Title: Ser-Arg

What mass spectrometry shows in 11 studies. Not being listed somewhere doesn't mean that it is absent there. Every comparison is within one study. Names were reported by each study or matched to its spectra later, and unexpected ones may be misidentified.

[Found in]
- larva (Danio rerio) — 1 study
- jejunum lumen (Homo sapiens) — 1 study
- HOG cells (Homo sapiens) — 1 study
- neutrophils (Homo sapiens) — 1 study
- A549 cells (Homo sapiens) — 1 study
- A549 cells (Homo sapiens with Rickettsia parkeri) — 1 study
- liver (Mus musculus) — 1 study
- cecal contents (Mus musculus) — 1 study
- large intestine contents (Mus musculus) — 1 study
- large intestine contents (Mus musculus with Eggerthella lenta) — 1 study
- small intestine contents (Mus musculus) — 1 study
- small intestine contents (Mus musculus with Eggerthella lenta) — 1 study
- cerebral cortex (Mus musculus) — 1 study
- adult female worms (Schistosoma mansoni) — 1 study
- cultured cells (Veillonella parvula) — 1 study
- feces (microbial community with Homo sapiens) — 1 study

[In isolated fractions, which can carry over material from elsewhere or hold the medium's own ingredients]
- cultured cells, culture medium (Veillonella parvula) — 1 study

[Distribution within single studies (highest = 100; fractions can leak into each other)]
- Mus musculus: medulla 100, pons 81, midbrain 60, cerebellum 50, down to cerebral cortex 25

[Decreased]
- whole 7-day-old zebrafish larvae; ndufs2-/- vs wild type: 18× (n=3)
- liver of adult mice; intermittent fasting vs ad libitum feeding, in wild-type mice: 2.2× (n=4)

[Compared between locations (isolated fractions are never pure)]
- brain regions of 92-week-old wild-type C57BL/6N mice; cerebellum vs cerebral cortex: 1.9× higher (n=16)